== NENF (Neudesin) in Homo sapiens [Q9UMX5] (entries 1 to 256 of 770) ==

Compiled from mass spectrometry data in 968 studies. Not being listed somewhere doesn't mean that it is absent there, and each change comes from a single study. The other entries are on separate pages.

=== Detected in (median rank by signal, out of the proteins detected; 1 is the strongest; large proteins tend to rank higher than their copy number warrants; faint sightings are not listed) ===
- blastocyst — #39 of 5800 (1 study)
- 2-cell embryo — #370 of 6100 (1 study)
- iPSC-derived dopaminergic neurons — #640 of 8800 (1 study)
- germinal vesicle oocytes — #540 of 6000 (1 study)
- pancreatic islets — #570 of 4700 (3 studies, 190 to 1700)
- glioblastoma primary cells — #490 of 3200 (1 study)
- lymphoma cell lines — #850 of 9100 (1 study)
- stem cell-derived islets — #680 of 4700 (1 study)
- SNU-387 cells — #820 of 6300 (2 studies, 570 to 1100)
- melanoma tumor — #540 of 2700 (1 study)
- JHOC-5 cells — #920 of 6900 (2 studies, 740 to 1100)
- TT cells — #1000 of 8100 (1 study)
- COR-L24 cells — #1100 of 8500 (1 study)
- HEK293 Flp-In cells — #1100 of 8400 (1 study)
- pericytes (Homo sapiens with Severe acute respiratory syndrome coronavirus 2) — #1000 of 6500 (1 study)
- Flp-In 293 cells — #1100 of 7700 (1 study)
- pericytes (Homo sapiens with Human immunodeficiency virus 1 with Severe acute respiratory syndrome coronavirus 2) — #1000 of 6500 (1 study)
- AGS cells — #950 of 5300 (3 studies, 850 to 1400)
- iPSC-derived midbrain dopaminergic neurons — #1100 of 6800 (2 studies, 810 to 1400)
- SK-N-BE(2)-C cells — #920 of 4700 (1 study)
- substantia nigra — #980 of 5000 (2 studies, 930 to 1000)
- synovial fibroblasts — #910 of 4100 (2 studies, 420 to 1400)
- N/TERT-1 keratinocytes — #1200 of 6900 (1 study)
- SK-OV-3 cells — #960 of 4400 (4 studies, 630 to 2400)
- outer foreskin — #360 of 600 (1 study)
- PC-3 cells — #1200 of 6600 (8 studies, middle half 1000 to 1500)
- aortic smooth muscle cells — #1100 of 5300 (1 study)
- bone marrow mesenchymal stromal cells — #1000 of 4800 (2 studies, 650 to 1400)
- neural retina — #420 of 810 (1 study)
- HD-MB03 cells — #990 of 4300 (2 studies, 690 to 1300)
- gingival fibroblasts (Homo sapiens with Human alphaherpesvirus 1) — #1100 of 5200 (1 study)
- Purkinje cells — #900 of 3400 (1 study)
- OVSAHO cells — #1100 of 5000 (1 study)
- MD55A3 cells — #1400 of 7700 (1 study)
- MFM223 and MDA-MB-231 cells — #1300 of 6900 (1 study)
- fibroblasts — #1300 of 6800 (5 studies, 620 to 4000)
- 451Lu cells — #1000 of 4000 (1 study)
- inner foreskin — #390 of 580 (1 study)
- THP-1 macrophages (Homo sapiens with Vaccinia virus) — #1400 of 7200 (1 study)
- BJ-5ta cells — #1300 of 6400 (1 study)
- pericytes — #1300 of 6500 (1 study)
- H1792 cells — #900 of 2900 (1 study)
- femoral artery — #1000 of 3600 (1 study)
- oocytes — #740 of 1900 (1 study)
- urine — #810 of 2200 (3 studies, 300 to 890)
- VL-17A cells — #1300 of 6100 (1 study)
- colorectal cancer organoids — #1400 of 6200 (3 studies, 1300 to 2300)
- BT-549 cells — #1500 of 7000 (3 studies, 1300 to 2200)
- Merkel cell carcinoma xenograft tumor (Homo sapiens with Mus musculus) — #1800 of 11000 (1 study)
- amniotic fluid — #740 of 1700 (2 studies, 720 to 760)
- telencephalic organoids — #1400 of 5900 (1 study)
- T24 cells — #1400 of 5700 (3 studies, 730 to 2500)
- breast cell lines — #870 of 2300 (1 study)
- NT2 cells — #1400 of 6100 (2 studies, 1000 to 1800)
- SeAx cells — #1100 of 3500 (1 study)
- platelets — #1100 of 3500 (4 studies, 940 to 2000)
- coronary artery smooth muscle cells — #1100 of 3600 (2 studies, 880 to 1300)
- cerebrospinal fluid — #650 of 1300 (6 studies, 580 to 740)
- H1299 cells — #1600 of 7300 (3 studies, 1300 to 2500)
- SKOV3-IP1 cells — #1500 of 6300 (1 study)
- A2780 cells — #1400 of 6100 (4 studies, 1200 to 2000)
- SH-SY5Y cells — #1600 of 7100 (13 studies, middle half 1300 to 1700)
- AC16 cells (Homo sapiens with Severe acute respiratory syndrome coronavirus 2) — #1200 of 4400 (1 study)
- patient-derived tumoroids — #1500 of 6600 (1 study)
- prostate cancer cells — #1600 of 7100 (3 studies, 580 to 2200)
- SK-N-BE(2) cells — #1500 of 6600 (2 studies, 1400 to 1700)
- LX-2 cells — #1600 of 7300 (2 studies, 1300 to 2000)
- pelvis — #1400 of 5400 (1 study)
- SaOS-2 cells — #1400 of 5400 (2 studies, 350 to 2500)
- placenta — #770 of 1600 (1 study)
- dermal fibroblasts — #1400 of 5000 (7 studies, 390 to 2000)
- MCF10A cells — #1500 of 6000 (8 studies, middle half 1200 to 2100)
- OMM2.3 cells — #1100 of 3300 (1 study)
- A-498 cells — #1400 of 5300 (2 studies, 1300 to 1600)
- U251 cells — #1500 of 5400 (3 studies, 1300 to 1900)
- pheochromocytoma cells — #1200 of 3600 (1 study)
- leukemic stem/progenitor cells — #1800 of 7800 (1 study)
- cancer-associated fibroblasts — #1600 of 6700 (2 studies, 1400 to 1800)
- HFF-1 cells (Homo sapiens with Human betaherpesvirus 5) — #1400 of 5100 (1 study)
- jejunal enteroids — #1600 of 6700 (1 study)
- testicular peritubular cells — #1000 of 2600 (2 studies, 800 to 1200)
- NLF cells — #1200 of 3600 (1 study)
- NCI-H2030 cells — #1600 of 6200 (1 study)
- pancreatic cancer cell lines — #1200 of 3500 (1 study)
- Huh7 xenograft tumor (Homo sapiens with Mus musculus) — #1300 of 4400 (1 study)
- Kasumi-1 cells — #1400 of 4500 (3 studies, 990 to 2100)
- hESC-derived organoids — #1700 of 7200 (1 study)
- HEK293 cells — #1600 of 6000 (42 studies, middle half 1200 to 2100)
- iPSC-derived microglia — #1700 of 6500 (1 study)
- iPSC-derived retinal pigment epithelium — #1800 of 7600 (1 study)
- SK-N-SH cells (Homo sapiens with Severe acute respiratory syndrome coronavirus 2) — #1400 of 4600 (1 study)
- vertebra — #1600 of 5700 (1 study)
- A549-ACE2 cells — #1500 of 5400 (2 studies, 1400 to 1600)
- OV231 cells — #1800 of 7200 (1 study)
- LNCaP cells — #1600 of 6000 (7 studies, 1200 to 3400)
- HK-2 cells (Homo sapiens with Severe acute respiratory syndrome coronavirus 2) — #1400 of 4300 (1 study)
- motor cortex — #1200 of 3000 (1 study)
- NB1 cells — #1900 of 8300 (2 studies, 1300 to 2500)
- LM3 cells — #1500 of 5300 (1 study)
- HFF-1 cells — #1600 of 5400 (3 studies, 1500 to 1800)
- HaCaT cells (Homo sapiens with Human alphaherpesvirus 1) — #1600 of 5800 (1 study)
- mobilized peripheral blood CD34+ cells — #2000 of 8300 (1 study)
- monocyte-derived macrophages — #1600 of 5700 (6 studies, 430 to 3400)
- pancreatic neuroendocrine neoplasm — #1800 of 7000 (1 study)
- SGBS preadipocytes — #1100 of 2600 (1 study)
- breast tumor — #1400 of 4100 (7 studies, 870 to 2300)
- aortic valve — #1300 of 3800 (1 study)
- colon cancer cells — #1700 of 6100 (1 study)
- left ventricle — #1500 of 4700 (4 studies, 1200 to 2000)
- A549-ACE2 cells (Homo sapiens with Severe acute respiratory syndrome-related coronavirus) — #1600 of 5700 (1 study)
- Hs68 cells — #740 of 1200 (1 study)
- pelvis bone marrow — #1600 of 5500 (1 study)
- IGROV1 cells — #1600 of 5200 (1 study)
- OCI-AML2 cells — #1600 of 5200 (2 studies, 1100 to 2000)
- BE(2)-C cells — #1600 of 5400 (2 studies, 1100 to 2200)
- NCI-H1975 cells — #2000 of 7900 (1 study)
- THP-1 macrophages — #1400 of 4000 (10 studies, middle half 1100 to 1700)
- A549-ACE2 cells (Homo sapiens with Severe acute respiratory syndrome coronavirus 2) — #1700 of 5700 (3 studies, 1500 to 4400)
- U1 cells (Homo sapiens with Human immunodeficiency virus 1) — #1800 of 6400 (1 study)
- skin tumor — #1800 of 6500 (1 study)
- U2OS cells — #1800 of 6500 (14 studies, middle half 1100 to 2100)
- neural progenitor cells — #1700 of 5700 (5 studies, 720 to 2100)
- Tig120 fibroblasts — #1300 of 3500 (1 study)
- perirhinal cortex — #1600 of 4900 (1 study)
- cultured breast cell line — #1900 of 6900 (1 study)
- A549 cells — #1800 of 6300 (25 studies, middle half 1300 to 2100)
- SK-N-SH cells — #1300 of 3300 (1 study)
- A375 cells — #1700 of 5900 (12 studies, middle half 1700 to 2100)
- RPMI-8226 cells — #1800 of 6200 (2 studies, 1400 to 2100)
- NBL-S cells — #1400 of 3900 (1 study)
- KYSE-270 cells — #2100 of 8300 (1 study)
- HGEK-16 gingival keratinocytes (Homo sapiens with Aggregatibacter aphrophilus with Aggregatibacter actinomycetemcomitans) — #1300 of 3300 (1 study)
- carotid artery — #1100 of 2200 (1 study)
- lymph node perfusate — #880 of 1500 (1 study)
- NCI-H23 cells — #1800 of 6100 (2 studies)
- differentiated neurons — #1300 of 3200 (1 study)
- MDA-MB-468 cells — #1900 of 6700 (3 studies, 1700 to 2700)
- skull — #1500 of 4200 (2 studies, 1400 to 1600)
- BT-20 cells — #1800 of 6000 (2 studies, 1500 to 2100)
- HPAF-II cells — #1600 of 4900 (1 study)
- HGEK-16 gingival keratinocytes (Homo sapiens with Aggregatibacter actinomycetemcomitans) — #1300 of 3300 (1 study)
- U-87 MG cells — #2000 of 7400 (3 studies, 2000 to 2400)
- differentiated SH-SY5Y cells — #860 of 1300 (1 study)
- HGEK-16 gingival keratinocytes — #1300 of 3100 (1 study)
- valve interstitial cells — #2000 of 7600 (1 study)
- ES-2 cells — #1600 of 4800 (1 study)
- Jurkat cells — #1900 of 6500 (15 studies, middle half 1600 to 2300)
- temporal artery — #1500 of 4200 (1 study)
- HGEK-16 gingival keratinocytes (Homo sapiens with Aggregatibacter aphrophilus) — #1400 of 3300 (1 study)
- SCC-25 cells — #1300 of 3300 (1 study)
- endometrium — #1500 of 4000 (1 study)
- H460 cells — #1600 of 4800 (2 studies, 810 to 2500)
- cancer cell lines — #2000 of 6900 (2 studies, 1800 to 2200)
- right atrial appendage — #1500 of 3900 (1 study)
- Caki-2 cells — #1400 of 3300 (1 study)
- cholangiocytes — #2100 of 7500 (1 study)
- choroid plexus organoids — #1900 of 6300 (1 study)
- myocardium — #1300 of 2800 (1 study)
- brown adipocytes — #1300 of 3100 (1 study)
- pancreas — #1400 of 3600 (6 studies, 870 to 3200)
- RPE-1 cells — #1600 of 4600 (1 study)
- H1975 cells — #1300 of 3000 (1 study)
- skin fibroblasts — #1600 of 4100 (8 studies, middle half 1400 to 1600)
- A549 cells (Homo sapiens with Severe acute respiratory syndrome coronavirus 2) — #1600 of 4500 (3 studies, 1000 to 2000)
- blood platelets — #1200 of 2600 (4 studies, 820 to 2100)
- dental pulp stem cells — #1600 of 4400 (1 study)
- T47D cells — #1700 of 4700 (6 studies, 1100 to 3100)
- HEK293T cells (Homo sapiens with Severe acute respiratory syndrome coronavirus 2) — #1800 of 5200 (1 study)
- astrocytes (Homo sapiens with Severe acute respiratory syndrome coronavirus 2) — #1800 of 5600 (1 study)
- HCC1937 cells — #1600 of 4100 (1 study)
- HEK293T cells — #1800 of 5600 (38 studies, middle half 1200 to 2200)
- HaCaT cells — #2100 of 7100 (4 studies, 1700 to 2400)
- CA1 region of hippocampus — #1800 of 5300 (1 study)
- HK-2 cells — #1700 of 4600 (2 studies, 1100 to 2300)
- pancreatic β-like cell spheroids — #1200 of 2400 (1 study)
- MOLT-4 cells — #2000 of 6100 (1 study)
- interventricular septum — #1900 of 5400 (1 study)
- SK-N-BE(2) cells (Homo sapiens with Human alphaherpesvirus 3) — #1900 of 5600 (1 study)
- MKL-1 cells (Homo sapiens with Merkel cell polyomavirus) — #1600 of 3900 (1 study)
- articular chondrocytes — #2100 of 7200 (1 study)
- H1944 cells — #1300 of 2700 (1 study)
- Panc-1 cells — #2100 of 6600 (5 studies, 1200 to 2700)
- glioblastoma cells — #2000 of 6400 (5 studies, 1400 to 2500)
- MEL202 R625G-DEG cells — #2300 of 7900 (1 study)
- right atrium — #1900 of 5200 (2 studies, 1800 to 2000)
- HPAC cells — #2000 of 6100 (1 study)
- bone marrow plasma cells — #1600 of 3900 (1 study)
- meibomian gland carcinoma cells — #1600 of 3800 (1 study)
- ERα-CALUX cells — #1800 of 4700 (1 study)
- glioma stem cells — #2400 of 8500 (2 studies, 1600 to 3200)
- intestinal organoid monolayers (Homo sapiens with microbial community) — #2100 of 6300 (1 study)
- A549 cells (Homo sapiens with Simian adenovirus Y25 with Severe acute respiratory syndrome coronavirus 2) — #2100 of 6400 (1 study)
- DU145 cells — #2100 of 6200 (2 studies, 1500 to 2600)
- high-grade glioma — #1800 of 4600 (1 study)
- SUM159PT cells — #1900 of 5600 (6 studies, 630 to 3500)
- KG-1 cells — #2000 of 6000 (1 study)
- PEO1 cells — #2100 of 6300 (1 study)
- cartilage chondrocytes — #1500 of 3100 (1 study)
- QH cells — #1600 of 3500 (1 study)
- induced hepatocytes — #2000 of 5900 (1 study)
- teratoma — #1500 of 3400 (1 study)
- tumor pericytes — #2000 of 5600 (1 study)
- HEK293A cells — #1700 of 4400 (1 study)
- Calu-3 cells — #2300 of 7400 (2 studies, 2200 to 2400)
- breast — #2200 of 6600 (2 studies, 1900 to 2400)
- LGG275 astrocytoma cells — #1900 of 5300 (1 study)
- HT-1080 cells — #2400 of 8200 (3 studies, 2200 to 3200)
- MIA PaCa-2 cells — #2100 of 6100 (9 studies, middle half 1600 to 2300)
- AC16 cells — #2100 of 6500 (2 studies, 1900 to 2400)
- 1411H cells — #1200 of 2100 (1 study)
- mesangial cells — #2200 of 6800 (1 study)
- gastric cancer cell lines — #2300 of 7500 (1 study)
- adipose tissue mast cells — #1500 of 3000 (1 study)
- SK-N-SH cells (Homo sapiens with Japanese encephalitis virus) — #1500 of 3200 (1 study)
- ARPE-19 cells — #2200 of 6600 (2 studies, 2000 to 2400)
- A549 cells (Homo sapiens with Influenza A virus) — #2300 of 7100 (4 studies, 1600 to 2800)
- SU.86.86 cells — #2400 of 7900 (1 study)
- tear fluid — #1500 of 3100 (3 studies, 850 to 2100)
- skin — #1800 of 4200 (6 studies, 810 to 2500)
- patient-derived glioblastoma cells — #1700 of 4100 (1 study)
- A431 cells — #2400 of 7900 (3 studies, 890 to 3000)
- meninges — #1500 of 3100 (1 study)
- T-ALL cells — #2400 of 7500 (1 study)
- thyroid gland — #1800 of 4100 (2 studies, 1400 to 2100)
- MDA-MB-415 cells — #1700 of 4000 (1 study)
- 22Rv1 cells — #2000 of 5200 (7 studies, 980 to 2900)
- astrocytes — #2100 of 5600 (1 study)
- ReN-derived astrocytes — #1300 of 2300 (1 study)
- Huh7 cells (Homo sapiens with Severe acute respiratory syndrome coronavirus 2) — #2100 of 5900 (2 studies, 1100 to 3200)
- MCF-7 cells — #2000 of 5200 (24 studies, middle half 1400 to 2300)
- HCT116 cells — #2100 of 5700 (27 studies, middle half 1700 to 2600)
- differentiated neural progenitor cells — #2100 of 5900 (1 study)
- proximal tubular epithelial cells — #2200 of 6400 (1 study)
- heart — #1600 of 3500 (4 studies, 810 to 2900)
- SK-N-SH cells (Homo sapiens with West Nile virus) — #1600 of 3200 (1 study)
- heart left ventricle — #2100 of 5500 (3 studies, 2000 to 2800)
- lung adenocarcinoma cells — #2300 of 7100 (2 studies, 1100 to 3600)
- astrocytes (Homo sapiens with Human immunodeficiency virus 1 with Severe acute respiratory syndrome coronavirus 2) — #2100 of 5600 (1 study)
- Huh7 cells — #2400 of 7300 (10 studies, middle half 1400 to 3100)
- ALL-SIL cells — #1600 of 3300 (1 study)
- Calu-3 cells (Homo sapiens with Severe acute respiratory syndrome coronavirus 2) — #2400 of 7400 (3 studies, 2300 to 3000)
- JJN-3 cells — #2600 of 8400 (1 study)
- A375R cells — #2100 of 5600 (1 study)
- TEX cells — #2300 of 6800 (1 study)
- HAP1 cells — #2400 of 7100 (9 studies, middle half 1600 to 2800)
- neuroblastoma cells — #1700 of 3800 (1 study)
- NCI-H929 cells — #2600 of 8500 (1 study)
- kidney tubulointerstitium — #2300 of 6800 (1 study)
- WM239A cells — #2400 of 7200 (1 study)
- Caki-1 cells — #1500 of 2800 (2 studies, 1300 to 1700)
- U937 cells — #2100 of 5400 (6 studies, 1000 to 3800)
- colorectal tumor — #2400 of 7000 (2 studies, 2200 to 2600)
- subcutaneous adipose tissue — #2000 of 4800 (2 studies, 1800 to 2100)
- DKFZ-BT66 cells — #2200 of 5700 (1 study)
- MCF7-TR cells — #1600 of 3100 (1 study)
- DAOY cells — #2200 of 5900 (2 studies, 1500 to 2900)